# Mus musculus SWI/SNF-related matrix-associated actin-dependent regulator of chromatin subfamily A containing DEAD/H box 1 (Smarcad1)

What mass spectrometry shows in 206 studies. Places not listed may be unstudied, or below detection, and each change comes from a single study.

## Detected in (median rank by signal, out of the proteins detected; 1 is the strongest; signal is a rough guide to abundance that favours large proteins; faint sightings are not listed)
- embryo head [rank 660 of 7400 (1 study)]
- ML-1 cells [rank 770 of 7000 (1 study)]
- MH22a cells [rank 930 of 6300 (1 study)]
- B16-F10 cells [rank 1000 of 7400 (1 study)]
- NSC-34 cells [rank 1000 of 6300 (1 study)]
- MIN6 cells [rank 1300 of 8300 (1 study)]
- spinal cord neural stem cells [rank 1100 of 5400 (1 study)]
- gastruloids [rank 1000 of 5000 (1 study)]
- N9 microglia [rank 1200 of 6300 (1 study)]
- head [rank 1200 of 5800 (1 study)]
- anterior presomitic mesoderm [rank 1400 of 7500 (1 study)]
- CGR8 cells [rank 1200 of 6000 (1 study)]
- pluripotent stem cells [rank 1400 of 7000 (1 study)]
- neocortex [rank 1200 of 5100 (1 study)]
- cardiomyocytes [rank 520 of 910 (1 study)]
- ovary [rank 1600 of 7900 (1 study)]
- somites [rank 1500 of 7500 (1 study)]
- posterior presomitic mesoderm [rank 1500 of 7400 (1 study)]
- embryonic stem cells [rank 1300 of 5000 (25 studies, middle half 810 to 1800)]
- neural stem cells [rank 1500 of 6000 (2 studies, 1300 to 1600)]
- blood progenitor cells [rank 2000 of 8300 (1 study)]
- embryo [rank 1700 of 5700 (1 study)]
- blastocyst [rank 1600 of 5100 (2 studies, 1400 to 1900)]
- cortical neurons (Mus musculus with West Nile virus) [rank 1800 of 4800 (1 study)]
- embryonic cerebral cortex [rank 2000 of 6200 (2 studies, 1400 to 2600)]
- B16 cells [rank 1900 of 5600 (1 study)]
- spinal cord stem cell cultures [rank 1800 of 4900 (1 study)]
- fetal liver HSPCs [rank 1600 of 3800 (1 study)]
- lung tumor [rank 1900 of 4400 (1 study)]
- lymph node T cells [rank 2500 of 7000 (1 study)]
- KP-1 cells [rank 1800 of 3600 (1 study)]
- Hoxb8-FL cells [rank 1600 of 2600 (1 study)]
- muscle stem cells [rank 2600 of 6900 (1 study)]
- RAW264.7 cells [rank 2200 of 4900 (1 study)]
- spermatogonia [rank 2500 of 5900 (2 studies, 2400 to 2600)]
- Neuro-2a cells [rank 2800 of 7200 (2 studies, 2100 to 3500)]
- activated B cells [rank 3000 of 7800 (2 studies, 3000 to 3100)]
- RAW264.7 cells (Mus musculus with Streptococcus suis) [rank 1900 of 2800 (1 study)]
- activated splenocytes [rank 2500 of 5000 (1 study)]
- KPK cells [rank 2100 of 3700 (1 study)]
- bone marrow-derived macrophages [rank 3000 of 7000 (2 studies, 2700 to 3300)]
- Ba/F3 cells [rank 2600 of 5300 (2 studies, 2000 to 3300)]
- hematopoietic progenitor cells [rank 3000 of 6600 (1 study)]
- cortical astrocytes [rank 3000 of 6500 (1 study)]
- Th2 cells [rank 3100 of 7200 (2 studies, 2600 to 3700)]
- B cells [rank 3100 of 7000 (2 studies, 2400 to 3900)]
- LLC cells [rank 2800 of 5500 (1 study)]
- kidney medullary cells [rank 2500 of 4200 (1 study)]
- bone marrow pro/pre-B cells [rank 2500 of 4200 (1 study)]
- LM3 cells [rank 2900 of 5800 (1 study)]
- E0771 cells [rank 3000 of 6000 (1 study)]
- activated CD4+ T cells [rank 2700 of 4800 (1 study)]
- T cells [rank 3200 of 6800 (2 studies, 2300 to 4200)]
- NIH-3T3 cells [rank 3100 of 6200 (4 studies, 2600 to 3700)]
- Hoxb8 progenitor cells [rank 2800 of 4800 (1 study)]
- Th17 cells [rank 3100 of 6000 (1 study)]
- Hepa 1-6 cells [rank 3600 of 7800 (1 study)]
- mIMCD-3 cells [rank 2900 of 5100 (2 studies, 2300 to 3400)]
- cancer-associated fibroblasts [rank 3100 of 5500 (1 study)]
- primary myoblasts [rank 3200 of 6000 (1 study)]
- CD8+ T cells [rank 3500 of 6900 (8 studies, middle half 2400 to 4100)]
- colon epithelial cells [rank 3700 of 7700 (1 study)]
- AML12 cells [rank 2700 of 4100 (3 studies, 2400 to 4000)]
- retinal progenitor cells [rank 2900 of 4700 (1 study)]
- lung adenocarcinoma cells [rank 3100 of 5500 (1 study)]
- IMG microglial cells [rank 3700 of 7700 (2 studies, 3100 to 4300)]
- embryonic fibroblasts [rank 3500 of 6700 (14 studies, middle half 2700 to 4300)]
- natural killer cells [rank 3000 of 4600 (1 study)]
- mast cells [rank 3600 of 6600 (1 study)]
- hepatoma cells [rank 4100 of 8600 (1 study)]
- MutuDC cells [rank 3600 of 6400 (1 study)]
- spermatocytes [rank 3800 of 7000 (1 study)]
- preCFU-E bone marrow progenitors [rank 3000 of 4400 (1 study)]
- immortalized bone marrow-derived macrophages [rank 3500 of 5700 (2 studies, 3100 to 4000)]
- iKras PDAC cells [rank 3400 of 5100 (1 study)]
- liver sinusoidal endothelial cells [rank 3800 of 6500 (1 study)]
- BV-2 cells [rank 4000 of 7100 (2 studies, 3100 to 4900)]
- C2C12 cells [rank 4100 of 7200 (1 study)]
- cytotoxic T cells [rank 3900 of 6600 (5 studies, 3000 to 4100)]
- spinal cord macrophages [rank 4400 of 8400 (1 study)]
- microglia [rank 4000 of 7000 (3 studies, 4000 to 4600)]
- cortical neurons [rank 3600 of 5500 (6 studies, 1600 to 4100)]
- hippocampal neurons [rank 4400 of 8000 (1 study)]
- BMA3.1A7 cells [rank 3700 of 5500 (1 study)]
- striatum [rank 4300 of 7200 (2 studies, 3200 to 5400)]
- podocytes [rank 4400 of 7400 (1 study)]
- CD4+ T cells [rank 4300 of 7100 (3 studies, 3600 to 4400)]
- forebrain [rank 4500 of 7600 (1 study)]
- spleen [rank 4500 of 7500 (7 studies, 2400 to 5800)]
- bone marrow [rank 4500 of 7600 (2 studies, 4300 to 4700)]
- pancreatic cancer cells [rank 4400 of 7100 (1 study)]
- J774A.1 cells [rank 4100 of 5900 (1 study)]
- thymus [rank 4700 of 7900 (2 studies, 4400 to 5100)]
- fibroblasts [rank 4300 of 6400 (2 studies, 3100 to 5400)]
- testis [rank 5300 of 9600 (2 studies, 5200 to 5300)]
- cardiac outflow tract [rank 4300 of 6200 (1 study)]
- gonadal white adipocytes [rank 4700 of 7600 (1 study)]
- lung [rank 4900 of 7700 (2 studies, 3200 to 6700)]
- glomeruli [rank 5600 of 9700 (1 study)]
- kidney [rank 4700 of 6800 (1 study)]
- liver [rank 5200 of 7600 (4 studies, 2200 to 5700)]
- hippocampus [rank 5500 of 8400 (1 study)]
- pancreatic islets [rank 5600 of 8500 (2 studies, 5400 to 5800)]
- primary neurons [rank 5900 of 9200 (1 study)]
- brain [rank 6900 of 9900 (1 study)]

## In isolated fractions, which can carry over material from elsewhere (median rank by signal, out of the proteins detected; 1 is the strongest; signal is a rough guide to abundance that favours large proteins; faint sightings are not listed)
- embryonic stem cells, nuclear extract [rank 320 of 3200 (2 studies, 110 to 530)]
- early differentiated embryonic stem cells, chromatin [rank 430 of 4200 (1 study)]
- embryonic stem cells, chromatin [rank 400 of 3400 (4 studies, 220 to 760)]
- epiblast stem cells, chromatin [rank 630 of 4000 (1 study)]
- embryonic stem cells, nucleus [rank 800 of 4200 (3 studies, 260 to 1100)]
- embryonic stem cells, cytosol [rank 870 of 3300 (1 study)]
- embryonic stem cells, mitotic chromosomes [rank 890 of 3100 (1 study)]
- pluripotent stem cells, chromatin [rank 1400 of 5600 (1 study)]

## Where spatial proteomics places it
- cytoplasm (UniProt gives nucleus and chromosome) [liver]
- nuclear chromatin [E14TG2a cells]
- chromatin [E14TG2a cells]

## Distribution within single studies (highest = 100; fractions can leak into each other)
- blastocyst 100, morula 60, late 1-cell embryo 51, 8-cell embryo 42, down to 4-cell embryo 36

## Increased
- LPS + IL-4 stimulation vs naive — primary B cells from mouse lymph nodes, activated in culture — 3.9× (n=3)
- LPS and IL-4 (24 h) vs naive — CD19+ B cells sorted from lymph nodes of adult C57BL/6 mice — 2.5× (n=3)
- anti-CD40 + IL-4 (40 h) vs naive — B cells purified from lymph nodes of adult C57BL/6 mice — 2.3× (n=3)
- anti-IgM (40 h) vs naive — B cells purified from lymph nodes of adult C57BL/6 mice — 2.7× (n=3)
- anti-IgM + anti-CD40 (40 h) vs naive — B cells purified from lymph nodes of adult C57BL/6 mice — 2.9× (n=3)
- anti-IgM + anti-CD40 + IL-4 (40 h) vs naive — B cells purified from lymph nodes of adult C57BL/6 mice — 2.8× (n=3)
- anti-IgM + IL-4 (40 h) vs naive — B cells purified from lymph nodes of adult C57BL/6 mice — 2.8× (n=3)
- blastocyst vs full-grown oocyte — blastocysts from C57BL/6J female x PWK/PhJ male mice, cultured in vitro from 8-cell embryos vs full-grown oocytes of C57BL/6J female mice — quantified only in Blastocyst (n=2)
- CD3/CD28 stimulation for 48 h vs not stimulated, Foxk1 knockout — CD8+ T cells from wild-type mice — 2.1× (n=4)
- 24 h of epiblast-like cell induction vs untreated — mouse embryonic stem cells (E14TG2a) differentiated towards epiblast-like cells — 1.6× (n=4)
- 2iL to serum/LIF for 1 day vs 2iL — mouse E14Tg2a embryonic stem cells — 1.8× (n=3)
- 2iL to serum/LIF for 3 days vs 2iL — mouse E14Tg2a embryonic stem cells — 1.8× (n=3)
- wild-type Citrobacter rodentium infection vs uninfected — intestinal epithelial cells isolated from the colon of mice — 1.4× (n=2)
- CCl4 vs olive oil control — liver of male C57BL/6 mice — 1.3× (n=3)
- high-fat diet vs normal chow diet — liver of mice — 1.6× (n=8)
- Mettl9 knockout vs wild type — neural stem cells differentiated in culture from mouse E14 embryonic stem cells — 1.7× (n=3)
- cerulein-induced acute pancreatitis vs sham — pancreas of mice — 1.6× (n=6)
- round spermatids vs late diplotene spermatocytes — sorted male germ cells from mouse testis — 7.8× (n=3)
- zygotene vs leptotene spermatocytes — sorted male germ cells from mouse testis — 3.5× (n=3)

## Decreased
- rapamycin vs no rapamycin, both with anti-IgM + anti-CD40 + IL-4 — primary B cells from mouse lymph nodes, activated in culture — 1.7× (n=3)
- midostaurin (100 nM, 24 h) vs untreated — subcellular fractions of mouse Ba/F3 cells expressing FLT3-ITD in the juxtamembrane domain — 2.5× (n=3)
- 4 weeks vs 1 week of age — brain of C57BL/6J mice — 2.7× (n=9)
- ZNG1 mutant vs wild type, both with Beng50 — cultured mouse cells with mutant ZNG1 vs cultured mouse cells with wild-type ZNG1 — 1.9× (n=4)
- RAPIDASH eluate vs sucrose cushion pellet — ribosome-associated proteins enriched by RAPIDASH from mouse E14 embryonic stem cells vs ribosome-containing sucrose cushion pellet from mouse E14 embryonic stem cells — 1.7× (n=3)
- Ctu1 knockout vs control, both with 50 nM rapamycin — mouse EPP2 pancreatic cancer cells with doxycycline-induced Cas9 — 1.5× (n=5)
- 96 h vs 0 h — mouse embryonic stem cell-derived gastruloids — 1.6× (n=3)
- 120 h vs 0 h — mouse embryonic stem cell-derived gastruloids — 1.6× (n=3)
- 72 h vs 0 h — mouse embryonic stem cell-derived gastruloids — 1.8× (n=3)
- day 4 neutrophils vs day 0 progenitors, control cells — neutrophils differentiated from mouse Hoxb8 cells for 4 days vs mouse Hoxb8 cell-derived progenitors, before differentiation — 1.7× (n=3)
- differentiated enterocyte-like state (Wnt inhibition with IWP-2) vs crypt-like state (Wnt stimulation with CHIR99021) — mini-gut organoids grown from mouse Lgr5+ intestinal stem cells in Matrigel — 3.4× (n=3)
- differentiated (Wnt inhibition, IWP-2) vs crypt-like (Wnt stimulation, CHIR99021) — mini-gut organoids grown in Matrigel from mouse Lgr5+ intestinal stem cells — 3.4× (n=3)
- 4 weeks vs 1 week of age — kidney of C57BL/6J mice — 3× (n=10)
- postnatal day 1 vs embryonic day 15.5, wild type — whole lenses of postnatal day 1 C57BL/6J mice vs whole lenses of embryonic day 15.5 C57BL/6J mice — 1.6× (n=3)
- IgE and IL-4 vs untreated — cultured primary mouse mast cells — 1.6× (n=4)
- IL-4 and IL-33 vs untreated — cultured primary mouse mast cells — 1.7× (n=4)
- IgE, IL-4 and IL-33 vs untreated — cultured primary mouse mast cells — 1.9× (n=4)
- P0 vs E17 — neocortex lysate of CD-1 mice — 2.8× (n=3)
- Pkp2 conditional knockout vs control — right ventricle of mice — 1.5× (n=5)
- early diplotene vs late pachytene spermatocytes — sorted male germ cells from mouse testis — 3× (n=3)
- 4 weeks vs 1 week of age — spleen of C57BL/6J mice — 2× (n=10)
- 8 weeks vs 4 weeks of age — spleen of C57BL/6J mice — 1.7× (n=10)
- Mov10l1 conditional knockout vs littermate control — testes of adult mice — quantified only in Control (n=5)

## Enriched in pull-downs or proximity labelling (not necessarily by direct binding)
- HA-IKZF1 wild-type pull-down vs control cells pull-down — anti-HA pull-downs from mouse B3 pre-B cells — 33× (n=3)
- anti-GR pull-down vs IgG pull-down, in wild-type cells — anti-GR ChIP pull-downs from mouse embryonic fibroblasts — quantified only in wild-type GR (n=3)
- TET1 pull-down from wild-type cells vs Tet1 knockout cells — anti-TET1 ChIP-MS pull-downs from mouse embryonic stem cells grown in serum plus LIF — 2.8× (n=3)
- full-length ZFP57-TurboID pull-down vs TurboID alone — streptavidin pull-downs of biotinylated proteins from nuclei of mouse embryonic stem cells — 33× (n=4)

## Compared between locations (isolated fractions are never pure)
- BFP-positive vs reporter-negative cells — FACS-sorted cells from mouse embryonic stem cell-derived gastruloids — 2.1× higher (n=3)

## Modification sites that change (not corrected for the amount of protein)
- S124 phosphorylation (Q04692): ruxolitinib and EPO vs EPO alone, wild-type JAK2 — mouse Ba/F3 pro-B cells expressing JAK2 — 1.9× higher (n=4)
- S124 phosphorylation (Q04692): Ybx1 shRNA knockdown vs non-targeting shRNA — mouse Ba/F3 pro-B cells expressing JAK2 V617F — 1.8× higher (n=4)
- S127 phosphorylation (Q04692): JAK2 V617F vs wild-type JAK2, both untreated — mouse Ba/F3 pro-B cells expressing JAK2 — 4× higher (n=4)
- S127 phosphorylation (Q04692): ruxolitinib and EPO vs EPO alone, wild-type JAK2 — mouse Ba/F3 pro-B cells expressing JAK2 — 2.1× higher (n=4)
- S127 phosphorylation (Q04692): Ybx1 shRNA knockdown vs non-targeting shRNA — mouse Ba/F3 pro-B cells expressing JAK2 V617F — 1.7× higher (n=4)
- S132 phosphorylation (Q04692): Ybx1 shRNA knockdown vs non-targeting shRNA — mouse Ba/F3 pro-B cells expressing JAK2 V617F — 2.3× higher (n=4)
- S145 phosphorylation (Q04692): EPO vs untreated, wild-type JAK2 — mouse Ba/F3 pro-B cells expressing JAK2 — 1.6× lower (n=4)
- S145 phosphorylation (Q04692): ruxolitinib and EPO vs EPO alone, wild-type JAK2 — mouse Ba/F3 pro-B cells expressing JAK2 — 1.7× higher (n=4)
- S151 phosphorylation (Q04692): etoposide (0.5 µM, 4 h) vs untreated — mouse embryonic stem cells grown in SILAC medium — 1.8× higher (n=2)
- S174 phosphorylation (Q04692): 72 h of epiblast-like cell induction vs untreated — mouse embryonic stem cells (E14TG2a) differentiated towards epiblast-like cells — 3× lower (n=4)
- S211 and/or S212 phosphorylation (Q04692): 4OHT induction of cRAF-ErT2 (2 h) vs non-induced, both with DMSO — Erk1-knockout, Erk2-null mouse embryonic stem cells expressing analogue-sensitive Erk2 Q103A and inducible cRAF-ErT2 — 1.9× lower (n=3)
- S213 phosphorylation (Q04692): 4OHT induction of cRAF-ErT2 (2 h) vs non-induced, both with DMSO — Erk1-knockout, Erk2-null mouse embryonic stem cells expressing analogue-sensitive Erk2 Q103A and inducible cRAF-ErT2 — 1.9× lower (n=3)
- S298 phosphorylation (Q04692): cisplatin (5 µM, 4 h) vs untreated — mouse embryonic stem cells grown in SILAC medium — 2.2× higher (n=6)
- S298 phosphorylation (Q04692): etoposide (0.5 µM, 4 h) vs untreated — mouse embryonic stem cells grown in SILAC medium — 4× higher (n=2)
- S33 phosphorylation (Q04692): insulin (100 nM, 10 min) vs no insulin, in dexamethasone-treated cells — mouse 3T3-L1 adipocytes differentiated in culture — 3.6× higher (n=4)
- S34 phosphorylation (Q04692): day 3 vs day 1 after plating, Erk1 R84H — mouse NIH3T3 cell clones stably expressing human Erk1 — 2.9× higher (n=3)
- S39 phosphorylation (Q04692): 72 h of epiblast-like cell induction vs untreated — mouse embryonic stem cells (E14TG2a) differentiated towards epiblast-like cells — 3.3× lower (n=4)
- S489 phosphorylation (Q04692): JAK2 V617F vs wild-type JAK2, both untreated — mouse Ba/F3 pro-B cells expressing JAK2 — 1.6× higher (n=4)
- S50 phosphorylation (Q04692): Ybx1 shRNA knockdown vs non-targeting shRNA — mouse Ba/F3 pro-B cells expressing JAK2 V617F — 1.6× higher (n=4)
- S57 phosphorylation (Q04692): ruxolitinib and EPO vs EPO alone, wild-type JAK2 — mouse Ba/F3 pro-B cells expressing JAK2 — 2× lower (n=4)
- S57 phosphorylation (Q04692): Ybx1 shRNA knockdown vs non-targeting shRNA — mouse Ba/F3 pro-B cells expressing JAK2 V617F — 1.8× higher (n=4)
- S79 phosphorylation (Q04692): insulin stimulation vs no insulin, both untreated — 3T3-L1 adipocytes differentiated in culture from fibroblasts — quantified only in control insulin (n=4)
- S79 phosphorylation (Q04692): JAK2 V617F vs wild-type JAK2, both untreated — mouse Ba/F3 pro-B cells expressing JAK2 — 2.5× higher (n=4)
- S79 phosphorylation (Q04692): EPO vs untreated, wild-type JAK2 — mouse Ba/F3 pro-B cells expressing JAK2 — 3.9× higher (n=4)
- S79 phosphorylation (Q04692): ruxolitinib and EPO vs EPO alone, wild-type JAK2 — mouse Ba/F3 pro-B cells expressing JAK2 — 2.7× lower (n=4)
- S79 phosphorylation (Q04692): 5 min of epiblast-like cell induction vs untreated — mouse embryonic stem cells (E14TG2a) differentiated towards epiblast-like cells — 2.6× higher (n=4)
- S79 phosphorylation (Q04692): 72 h of epiblast-like cell induction vs untreated — mouse embryonic stem cells (E14TG2a) differentiated towards epiblast-like cells — 2.3× lower (n=4)
- S79 phosphorylation (Q04692): 4OHT induction of cRAF-ErT2 (2 h) vs non-induced, both with DMSO — Erk1-knockout, Erk2-null mouse embryonic stem cells expressing analogue-sensitive Erk2 Q103A and inducible cRAF-ErT2 — 2.2× higher (n=3)
- S79 phosphorylation (Q04692): 1-NM-PP1 vs DMSO pretreatment, both with 4OHT induction — Erk1-knockout, Erk2-null mouse embryonic stem cells expressing analogue-sensitive Erk2 Q103A and inducible cRAF-ErT2 — 2.1× lower (n=3)
- S79 phosphorylation (UID2457): 1 Gy X-rays vs unirradiated, 0.5 h after irradiation — mouse IB10 embryonic stem cells — 2.7× higher (n=6)
- S79 phosphorylation (UID2457): 1 Gy X-rays vs unirradiated, 4 h after irradiation — mouse IB10 embryonic stem cells — 1.9× higher (n=6)
- S79 phosphorylation (UID2457): 1 Gy X-rays vs unirradiated, 0.5 h after irradiation, in Lig4 knockout cells — Lig4 knockout mouse IB10 embryonic stem cells — 4× higher (n=4)
- S79 phosphorylation (UID2457): 1 Gy X-rays vs unirradiated, 0.5 h after irradiation, in Xrcc5 (Ku80) knockout cells — Xrcc5 (Ku80) knockout mouse IB10 embryonic stem cells — 3.3× higher (n=4)
- S79 phosphorylation (UID2457): 1 Gy X-rays vs unirradiated, 4 h after irradiation, in Xrcc5 (Ku80) knockout cells — Xrcc5 (Ku80) knockout mouse IB10 embryonic stem cells — 2.4× higher (n=4)
- S79 phosphorylation (Q04692): norepinephrine (30 min) vs untreated — isolated pancreatic islets of mice — 1.8× lower (n=3)
- S96 phosphorylation (Q04692): EPO vs untreated, wild-type JAK2 — mouse Ba/F3 pro-B cells expressing JAK2 — 1.7× lower (n=4)
- S97 phosphorylation (Q04692): JAK2 V617F vs wild-type JAK2, both untreated — mouse Ba/F3 pro-B cells expressing JAK2 — 4.1× higher (n=4)
- T54 phosphorylation (Q04692): EPO vs untreated, wild-type JAK2 — mouse Ba/F3 pro-B cells expressing JAK2 — 1.8× higher (n=4)
- T54 phosphorylation (Q04692): ruxolitinib and EPO vs EPO alone, wild-type JAK2 — mouse Ba/F3 pro-B cells expressing JAK2 — 2.3× lower (n=4)
- T54 phosphorylation (Q04692): Ybx1 shRNA knockdown vs non-targeting shRNA — mouse Ba/F3 pro-B cells expressing JAK2 V617F — 1.5× higher (n=4)